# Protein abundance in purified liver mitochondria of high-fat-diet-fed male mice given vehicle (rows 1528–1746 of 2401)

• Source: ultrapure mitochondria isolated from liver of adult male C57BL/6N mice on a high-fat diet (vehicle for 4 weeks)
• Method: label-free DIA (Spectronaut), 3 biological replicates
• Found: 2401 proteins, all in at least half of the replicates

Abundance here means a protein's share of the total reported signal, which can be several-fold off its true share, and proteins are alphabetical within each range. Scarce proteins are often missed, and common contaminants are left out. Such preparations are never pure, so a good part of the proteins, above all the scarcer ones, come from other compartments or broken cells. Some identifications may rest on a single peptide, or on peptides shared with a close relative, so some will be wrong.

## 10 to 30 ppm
• Abcb6 – ATP-binding cassette sub-family B member 6
• Abhd12 – Lysophosphatidylserine lipase ABHD12
• Aco1 – Cytoplasmic aconitate hydratase
• Acot1 – Acyl-coenzyme A thioesterase 1
• Acsl4 – Long-chain-fatty-acid--CoA ligase 4
• Acta1 – Actin, alpha skeletal muscle
• Adpgk – ADP-dependent glucokinase
• Alas2 – 5-aminolevulinate synthase, erythroid-specific, mitochondrial
• Aldh1a7 – Aldehyde dehydrogenase, cytosolic 1
• Alg2 – Alpha-1,3/1,6-mannosyltransferase ALG2
• Ambp – Protein AMBP
• Anp32e – Acidic leucine-rich nuclear phosphoprotein 32 family member E
• Antkmt – Adenine nucleotide translocase lysine N-methyltransferase
• Anxa2 – Annexin A2
• Ap1b1 – AP-1 complex subunit beta-1
• Apoc4 – Apolipoprotein C-IV
• Arf5 – ADP-ribosylation factor 5
• Arf6 – ADP-ribosylation factor 6
• Arl8a – ADP-ribosylation factor-like protein 8A
• Arpc5 – Actin-related protein 2/3 complex subunit 5
• Asgr2 – Asialoglycoprotein receptor 2
• Atl2 – Atlastin-2
• Atp2a1 – Sarcoplasmic/endoplasmic reticulum calcium ATPase 1
• Atpaf2 – ATP synthase mitochondrial F1 complex assembly factor 2
• Bak1 – Bcl-2 homologous antagonist/killer
• Bcl2l1 – Bcl-2-like protein 1
• Bet1 – BET1 homolog
• Blvrb – Flavin reductase (NADPH)
• Bnip3l – BCL2/adenovirus E1B 19 kDa protein-interacting protein 3-like
• C8a – Complement component C8 alpha chain
• Cald1 – Caldesmon 1
• Card19 – Caspase recruitment domain-containing protein 19
• Cbs – Cystathionine beta-synthase
• Ccdc127 – Coiled-coil domain-containing protein 127
• Cd36 – Platelet glycoprotein 4
• Cdh2 – Cadherin-2
• Cebpzos – Protein CEBPZOS
• Cfh – Complement factor H
• Chchd5 – Coiled-coil-helix-coiled-coil-helix domain-containing protein 5
• Cmc2 – COX assembly mitochondrial protein 2 homolog
• Cobll1 – Cordon-bleu protein-like 1
• Copa – Coatomer subunit alpha
• Copb2 – Coatomer subunit beta'
• Coq10b – Coenzyme Q-binding protein COQ10 homolog B, mitochondrial
• Coq8b – Atypical kinase COQ8B, mitochondrial
• Crls1 – Cardiolipin synthase (CMP-forming)
• Ctnna1 – Catenin alpha-1
• Ctnnb1 – Catenin beta-1
• Ctso – Cathepsin O
• Cuta – Protein CutA
• Cyb5r1 – NADH-cytochrome b5 reductase 1
• Cybc1 – Cytochrome b-245 chaperone 1
• Cyp4f13 – Cytochrome P450 CYP4F13
• Dars2 – Aspartate--tRNA ligase, mitochondrial
• Dcn – Decorin
• Ddi2 – Protein DDI1 homolog 2
• Ddx3x – ATP-dependent RNA helicase DDX3X
• Ddx5 – Probable ATP-dependent RNA helicase DDX5
• Dhcr24 – Delta(24)-sterol reductase
• Dhrs3 – Short-chain dehydrogenase/reductase 3
• Dnajc30 – DnaJ homolog subfamily C member 30, mitochondrial
• Dnm2 – Dynamin-2
• Dpysl2 – Dihydropyrimidinase-related protein 2
• Elmod2 – ELMO domain-containing protein 2
• Eps8l2 – Epidermal growth factor receptor kinase substrate 8-like protein 2
• Esyt1 – Extended synaptotagmin-1
• Fabp4 – Fatty acid-binding protein, adipocyte
• Fars2 – Phenylalanine--tRNA ligase, mitochondrial
• Farsb – Phenylalanine--tRNA ligase beta subunit
• Fastkd2 – FAST kinase domain-containing protein 2, mitochondrial
• Fdft1 – Squalene synthase
• Fetub – Fetuin-B
• Fkbp1a – Peptidyl-prolyl cis-trans isomerase FKBP1A
• Flot1 – Flotillin-1
• Fmo4 – Dimethylaniline monooxygenase [N-oxide-forming] 4
• Foxred1 – FAD-dependent oxidoreductase domain-containing protein 1
• Frrs1 – Ferric-chelate reductase 1
• Gars1 – Glycine--tRNA ligase
• Gatc – Glutamyl-tRNA(Gln) amidotransferase subunit C, mitochondrial
• Gjb1 – Gap junction beta-1 protein
• Glrx – Glutaredoxin-1
• Gm4756 – Predicted gene 4756
• Gm56451 – Predicted gene, 56451
• Gnai2 – Guanine nucleotide-binding protein G(i) subunit alpha-2
• Gnb1 – Guanine nucleotide-binding protein G(I)/G(S)/G(T) subunit beta-1
• Golgb1 – Golgi autoantigen, golgin subfamily b, macrogolgin 1
• Gtpbp8 – GTP-binding protein 8
• Hdhd2 – Haloacid dehalogenase-like hydrolase domain-containing protein 2
• Hgd – Homogentisate 1,2-dioxygenase
• Hint1 – Adenosine 5'-monophosphoramidase HINT1
• Hmox1 – Heme oxygenase 1
• Hnrnpa2b1 – Heterogeneous nuclear ribonucleoproteins A2/B1
• Hsp90aa1 – Heat shock protein HSP 90-alpha
• Hspa13 – Heat shock 70 kDa protein 13
• Hyal1 – Hyaluronidase-1
• Igha – Immunoglobulin heavy constant alpha
• Igkc – Immunoglobulin kappa constant
• Ilvbl – 2-hydroxyacyl-CoA lyase 2
• Isca1 – Iron-sulfur cluster assembly 1 homolog, mitochondrial
• Itga1 – Integrin alpha-1
• Itgb1 – Integrin beta-1
• Itih4 – Inter alpha-trypsin inhibitor, heavy chain 4
• Itm2b – Integral membrane protein 2B
• Kars1 – Lysine--tRNA ligase
• Kdsr – 3-ketodihydrosphingosine reductase
• Ktn1 – Kinectin
• Lasp1 – LIM and SH3 domain protein 1
• Lcat – Phosphatidylcholine-sterol acyltransferase
• Lgals8 – Galectin-8
• Lgmn – Legumain
• Lmf2 – Lipase maturation factor 2
• Lpgat1 – Acyl-CoA:lysophosphatidylglycerol acyltransferase 1
• Manbal – Protein MANBAL
• Mesd – LRP chaperone MESD
• Mia3 – Transport and Golgi organization protein 1 homolog
• Micu1 – Calcium uptake protein 1, mitochondrial
• Mmgt1 – ER membrane protein complex subunit 5
• Mrpl10 – Large ribosomal subunit protein uL10m
• Mrpl30 – Large ribosomal subunit protein uL30m
• Mrps11 – Small ribosomal subunit protein uS11m
• Mrps18c – Small ribosomal subunit protein bS18m
• Mrps36 – 28S ribosomal protein S36, mitochondrial
• Msn – Moesin
• mt-Co3 – Cytochrome c oxidase subunit 3
• Mtg1 – Mitochondrial ribosome-associated GTPase 1
• Mtnd4 – NADH-ubiquinone oxidoreductase chain 4
• Mvp – Major vault protein
• Nat8 – N-acetyltransferase 8
• Nat8f5 – Probable N-acetyltransferase family 8 member 5
• Ncl – Nucleolin
• Ncstn – Nicastrin
• Ndufaf6 – NADH dehydrogenase (ubiquinone) complex I, assembly factor 6
• Nif3l1 – NIF3-like protein 1
• Nme6 – Nucleoside diphosphate kinase 6
• Nmnat3 – Nicotinamide/nicotinic acid mononucleotide adenylyltransferase 3
• Nsf – Vesicle-fusing ATPase
• Os9 – Protein OS-9
• Pars2 – Probable proline--tRNA ligase, mitochondrial
• Paxip1 – PAX-interacting protein 1
• Pbld2 – Phenazine biosynthesis-like domain-containing protein 2
• Pcmt1 – Protein-L-isoaspartate(D-aspartate) O-methyltransferase
• Pctp – Phosphatidylcholine transfer protein
• Pdcd6ip – Programmed cell death 6-interacting protein
• Pex2 – Peroxin-2
• Pf4 – Platelet factor 4
• Pgam1 – Phosphoglycerate mutase 1
• Pgls – 6-phosphogluconolactonase
• Pgm1 – Phosphoglucomutase-1
• Pigs – GPI-anchor transamidase component PIGS
• Pip4p2 – Type 2 phosphatidylinositol 4,5-bisphosphate 4-phosphatase
• Pitpnb – Phosphatidylinositol transfer protein beta isoform
• Pld3 – 5'-3' exonuclease PLD3
• Pls3 – Plastin-3
• Plxnb2 – Plexin-B2
• Polg2 – DNA polymerase subunit gamma-2
• Ppa1 – Inorganic pyrophosphatase
• Psma1 – Proteasome subunit alpha type-1
• Ptcd2 – Pentatricopeptide repeat-containing protein 2, mitochondrial
• Q91V76 – Ester hydrolase C11orf54 homolog
• Qprt – Nicotinate-nucleotide pyrophosphorylase [carboxylating]
• Reep5 – Receptor expression-enhancing protein 5
• Rhoa – Transforming protein RhoA
• Rhog – Rho-related GTP-binding protein RhoG
• Rpl37a – Large ribosomal subunit protein eL43
• Rps12 – Small ribosomal subunit protein eS12
• Rps17 – Small ribosomal subunit protein eS17
• Rps24 – Small ribosomal subunit protein eS24
• Rps29 – Small ribosomal subunit protein uS14
• Rps7 – Small ribosomal subunit protein eS7
• Rtcb – RNA-splicing ligase RtcB homolog
• Rtn4 – Reticulon-4
• RTRAF – RNA transcription, translation and transport factor protein
• Saraf – Store-operated calcium entry-associated regulatory factor
• Scd1 – Acyl-CoA desaturase 1
• Sdf2 – Stromal cell-derived factor 2
• Sdhaf3 – Succinate dehydrogenase assembly factor 3, mitochondrial
• Selenot – Thioredoxin reductase-like selenoprotein T
• Septin7 – Septin-7
• Sfxn3 – Sideroflexin-3
• Skp1 – S-phase kinase-associated protein 1
• Slc16a1 – Monocarboxylate transporter 1
• Slc16a2 – Monocarboxylate transporter 8
• Slc25a17 – Peroxisomal membrane protein PMP34
• Slc25a32 – Solute carrier family 25 member 32
• Slc26a1 – Sulfate anion transporter 1
• Slc31a1 – High affinity copper uptake protein 1
• Smim10l1 – Small integral membrane protein 10-like 1
• Smim12 – Small integral membrane protein 12
• Smim8 – Small integral membrane protein 8
• Smpd2 – Sphingomyelin phosphodiesterase 2
• Smpdl3a – Cyclic GMP-AMP phosphodiesterase SMPDL3A
• Sntb1 – Beta-1-syntrophin
• Spns1 – Protein spinster homolog 1
• Sptan1 – Spectrin alpha chain, non-erythrocytic 1
• Srsf5/Srsf6/Srsf4 – Serine/arginine-rich splicing factor 5
• Steap4 – Metalloreductase STEAP4
• Tapt1 – Transmembrane anterior posterior transformation protein 1
• Tefm – Transcription elongation factor, mitochondrial
• Tfb1m – Dimethyladenosine transferase 1, mitochondrial
• Tfg – TFG protein
• Thbs1 – Thrombospondin-1
• Tk2 – Thymidine kinase 2, mitochondrial
• Tm9sf2 – Transmembrane 9 superfamily member 2
• Tmed7 – Transmembrane p24-trafficking protein 7
• Tor1aip1 – Torsin-1A-interacting protein 1
• Tpm3 – Tropomyosin alpha-3 chain
• Tram1 – Translocating chain-associated membrane protein 1
• Tspan9 – Tetraspanin-9
• Ttc36 – Tetratricopeptide repeat protein 36
• Txnrd3 – Thioredoxin reductase 3
• Ube2n – Ubiquitin-conjugating enzyme E2 N
• Ugdh – UDP-glucose 6-dehydrogenase
• Uqcc1 – Ubiquinol-cytochrome c reductase complex assembly factor 1
• Usp30 – Ubiquitin carboxyl-terminal hydrolase 30
• Vim – Vimentin
• Vkorc1l1 – Vitamin K epoxide reductase complex subunit 1-like protein 1
• Vti1b – Vesicle transport through interaction with t-SNAREs homolog 1B
• Ybx1 – Y-box-binding protein 1
• Ywhae – 14-3-3 protein epsilon